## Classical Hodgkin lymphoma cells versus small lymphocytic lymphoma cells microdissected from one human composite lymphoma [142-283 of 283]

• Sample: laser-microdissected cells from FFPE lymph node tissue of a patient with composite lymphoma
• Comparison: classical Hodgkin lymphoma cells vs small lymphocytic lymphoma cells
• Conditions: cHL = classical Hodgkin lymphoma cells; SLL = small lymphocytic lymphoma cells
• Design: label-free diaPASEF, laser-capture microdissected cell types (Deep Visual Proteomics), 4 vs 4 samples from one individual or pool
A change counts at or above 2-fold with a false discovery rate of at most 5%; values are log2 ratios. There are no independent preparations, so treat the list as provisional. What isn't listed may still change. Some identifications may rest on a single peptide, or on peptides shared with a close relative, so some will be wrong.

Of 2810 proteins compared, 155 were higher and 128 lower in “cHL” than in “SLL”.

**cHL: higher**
Gene	Name	Log2 fold change	Replicates agreeing
RPS27	Small ribosomal subunit protein eS27	+1.4	4/4
VBP1	Prefoldin subunit 3	+1.4	4/4
EEF1A1	Elongation factor 1-alpha 1	+1.4	4/4
GBP4	Guanylate-binding protein 4	+1.4	4/4
SLIRP	SRA stem-loop-interacting RNA-binding protein, mitochondrial	+1.4	4/4
RPL26	Large ribosomal subunit protein uL24	+1.4	4/4
BTF3	Transcription factor BTF3	+1.4	4/4
CARS1	Cysteine--tRNA ligase, cytoplasmic	+1.4	4/4
SENP3	Sentrin-specific protease 3	+1.3	4/4
CALR	Calreticulin	+1.3	4/4
GLRX3	Glutaredoxin-3	+1.3	4/4
WARS1	Tryptophan--tRNA ligase, cytoplasmic	+1.3	4/4
FKBP3	Peptidyl-prolyl cis-trans isomerase FKBP3	+1.3	4/4
DSP	Desmoplakin	+1.3	4/4
ZYX	Zyxin	+1.3	4/4
ALDH1B1	Aldehyde dehydrogenase X, mitochondrial	+1.3	4/4
RPL23	Large ribosomal subunit protein uL14	+1.3	4/4
RGS19	Regulator of G-protein signaling 19	+1.3	4/4
TUBB6	Tubulin beta-6 chain	+1.3	4/4
PFDN6	Prefoldin subunit 6	+1.3	4/4
RANBP1	Ran-specific GTPase-activating protein	+1.3	4/4
PDIA6	Protein disulfide-isomerase A6	+1.3	4/4
GNL3	Guanine nucleotide-binding protein-like 3	+1.2	4/4
ITGB2	Integrin beta-2	+1.2	4/4
DRG1	Developmentally-regulated GTP-binding protein 1	+1.2	4/4
RPS23	Small ribosomal subunit protein uS12	+1.2	4/4
CSRP1	Cysteine and glycine-rich protein 1	+1.2	4/4
RPL17	Large ribosomal subunit protein uL22	+1.2	4/4
LDHA	L-lactate dehydrogenase A chain	+1.2	4/4
GGCT	Gamma-glutamylcyclotransferase	+1.2	4/4
FBP1	Fructose-1,6-bisphosphatase 1	+1.2	4/4
MCM7	DNA replication licensing factor MCM7	+1.2	4/4
NGDN	Neuroguidin	+1.2	4/4
DNMT1	DNA (cytosine-5)-methyltransferase 1	+1.2	4/4
ZNF268	Zinc finger protein 268	+1.2	4/4
RPS14	Small ribosomal subunit protein uS11	+1.2	4/4
HSP90AB1	Heat shock protein HSP 90-beta	+1.2	4/4
ETF1	Eukaryotic peptide chain release factor subunit 1	+1.2	4/4
TPT1	Translationally-controlled tumor protein	+1.2	4/4
RAB35	Ras-related protein Rab-35	+1.2	4/4
RPL7A	Large ribosomal subunit protein eL8	+1.2	4/4
EIF2A	Eukaryotic translation initiation factor 2A	+1.2	4/4
CD37	Leukocyte antigen CD37	+1.2	4/4
RPL5	Large ribosomal subunit protein uL18	+1.1	4/4
LARP1	La-related protein 1	+1.1	4/4
RPL6	Large ribosomal subunit protein eL6	+1.1	4/4
NAMPT	Nicotinamide phosphoribosyltransferase	+1.1	4/4
NME2	Nucleoside diphosphate kinase B	+1.1	4/4
RPS24	Small ribosomal subunit protein eS24	+1.1	4/4
ARPC5	Actin-related protein 2/3 complex subunit 5	+1.1	4/4
WDR36	WD repeat-containing protein 36	+1.1	4/4
RPL9	Large ribosomal subunit protein uL6	+1.1	4/4
ATE1	Arginyl-tRNA--protein transferase 1	+1.1	4/4
GOT1	Aspartate aminotransferase, cytoplasmic	+1.1	4/4
RPL14	Large ribosomal subunit protein eL14	+1.1	4/4
CAD	Multifunctional protein CAD	+1.1	4/4
RPL32	Large ribosomal subunit protein eL32	+1.1	4/4
NHERF1	Na(+)/H(+) exchange regulatory cofactor NHE-RF1	+1.1	4/4
FAU	Ubiquitin-like FUBI-ribosomal protein eS30 fusion protein	+1.1	4/4
LIN7A/LIN7C	Protein lin-7 homolog A	+1.1	4/4
ATXN2L	Ataxin-2-like protein	+1.1	4/4
EIF2S2	Eukaryotic translation initiation factor 2 subunit 2	+1.1	4/4
ELOB	Elongin-B	+1.1	4/4
PPM1G	Protein phosphatase 1G	+1.1	4/4
GSN	Gelsolin	+1.1	4/4
UBE2L3	Ubiquitin-conjugating enzyme E2 L3	+1.1	4/4
EEF1E1	Eukaryotic translation elongation factor 1 epsilon-1	+1.1	4/4
CTR9	RNA polymerase-associated protein CTR9 homolog	+1.0	4/4
TAP1	Antigen peptide transporter 1	+1.0	4/4
RPL11	Large ribosomal subunit protein uL5	+1.0	4/4
RPL24	Large ribosomal subunit protein eL24	+1.0	4/4
DDX56	Probable ATP-dependent RNA helicase DDX56	+1.0	4/4
YBX1	Y-box-binding protein 1	+1.0	4/4
RRS1	Ribosome biogenesis regulatory protein homolog	+1.0	4/4
TXNDC17	Thioredoxin domain-containing protein 17	+1.0	4/4
CRIP1	Cysteine-rich protein 1	+1.0	4/4
JPT2	Jupiter microtubule associated homolog 2	+1.0	4/4
RRP1B	Ribosomal RNA processing protein 1 homolog B	+1.0	4/4

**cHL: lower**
Gene	Description	Log2 fold change	Replicates agreeing
SCAF4	SR-related and CTD-associated factor 4	-1.3	4/4
DERA	Deoxyribose-phosphate aldolase	-1.3	4/4
LSM8	U6 snRNA-associated Sm-like protein LSm8	-1.3	4/4
SMARCE1	SWI/SNF-related matrix-associated actin-dependent regulator of chromatin subfamily E member 1	-1.3	4/4
HP1BP3	Heterochromatin protein 1-binding protein 3	-1.3	4/4
TGFBI	Transforming growth factor-beta-induced protein ig-h3	-1.2	4/4
PRPF38B	Pre-mRNA-splicing factor 38B	-1.2	4/4
RNH1	Ribonuclease inhibitor	-1.2	4/4
RAVER1	Ribonucleoprotein PTB-binding 1	-1.2	4/4
ALDH5A1	Succinate-semialdehyde dehydrogenase, mitochondrial	-1.2	4/4
SNAPIN	SNARE-associated protein Snapin	-1.2	4/4
TCL1A	T-cell leukemia/lymphoma protein 1A	-1.2	4/4
NCOR1	Nuclear receptor corepressor 1	-1.2	4/4
RNASE3	Eosinophil cationic protein	-1.2	4/4
DNMBP	Dynamin-binding protein	-1.2	2/2
ADK	Adenosine kinase	-1.2	4/4
MX2	Interferon-induced GTP-binding protein Mx2	-1.2	4/4
ATP5IF1	ATPase inhibitor, mitochondrial	-1.2	4/4
GRB2	Growth factor receptor-bound protein 2	-1.2	4/4
HNRNPUL2	Heterogeneous nuclear ribonucleoprotein U-like protein 2	-1.2	4/4
SLC25A24	Mitochondrial adenyl nucleotide antiporter SLC25A24	-1.2	4/4
LUC7L/LUC7L2	Putative RNA-binding protein Luc7-like 1	-1.2	4/4
MEN1	Menin	-1.2	4/4
SLC25A12	Electrogenic aspartate/glutamate antiporter SLC25A12, mitochondrial	-1.2	3/3
LAMC1	Laminin subunit gamma-1	-1.2	4/4
HLA-DOA	HLA class II histocompatibility antigen, DO alpha chain	-1.2	4/4
BTK	Tyrosine-protein kinase BTK	-1.1	4/4
NUMA1	Nuclear mitotic apparatus protein 1	-1.1	4/4
ABHD14B	Putative protein-lysine deacylase ABHD14B	-1.1	4/4
CLIC4	Chloride intracellular channel protein 4	-1.1	4/4
TNIP2	TNFAIP3-interacting protein 2	-1.1	2/2
SRSF9	Serine/arginine-rich splicing factor 9	-1.1	4/4
FN3KRP	Ketosamine-3-kinase	-1.1	4/4
NAGK	N-acetyl-D-glucosamine kinase	-1.1	4/4
MECP2	Methyl-CpG-binding protein 2	-1.1	4/4
ARID1B	AT-rich interactive domain-containing protein 1B	-1.1	4/4
COL1A1	Collagen alpha-1(I) chain	-1.1	4/4
XPNPEP1	Xaa-Pro aminopeptidase 1	-1.1	4/4
CKAP4	Cytoskeleton-associated protein 4	-1.1	4/4
TMT1A	Thiol S-methyltransferase TMT1A	-1.1	3/3
H4C1	Histone H4	-1.1	4/4
CMAS	N-acylneuraminate cytidylyltransferase	-1.1	4/4
SNRPB	Small nuclear ribonucleoprotein-associated proteins B and B'	-1.1	4/4
RPRD1B	Regulation of nuclear pre-mRNA domain-containing protein 1B	-1.1	4/4
SNX18	Sorting nexin-18	-1.1	4/4
FBN1	Fibrillin-1	-1.1	4/4
GARRE1	Granule associated Rac and RHOG effector protein 1	-1.1	4/4
DLAT	Dihydrolipoyllysine-residue acetyltransferase component of pyruvate dehydrogenase complex, mitochondrial	-1.1	4/4
RPA2	Replication protein A 32 kDa subunit	-1.1	4/4
MIDEAS	Mitotic deacetylase-associated SANT domain protein	-1.1	3/3
DCPS	m7GpppX diphosphatase	-1.1	4/4
PDP1	[Pyruvate dehydrogenase [acetyl-transferring]]-phosphatase 1, mitochondrial	-1.0	4/4
HAUS3	HAUS augmin-like complex subunit 3	-1.0	4/4
MFAP1	Microfibrillar-associated protein 1	-1.0	4/4
EXOSC4	Exosome complex component RRP41	-1.0	4/4
SEPHS1	Selenide, water dikinase 1	-1.0	4/4
TALDO1	Transaldolase	-1.0	4/4
TNC	Tenascin	-1.0	4/4
ATP2A3	Sarcoplasmic/endoplasmic reticulum calcium ATPase 3	-1.0	4/4
TTF2	Transcription termination factor 2	-1.0	3/3
NCF4	Neutrophil cytosol factor 4	-1.0	4/4
DNPEP	Aspartyl aminopeptidase	-1.0	4/4
HNRNPH2	Heterogeneous nuclear ribonucleoprotein H2	-1.0	4/4
TMED8	Protein TMED8	-1.0	4/4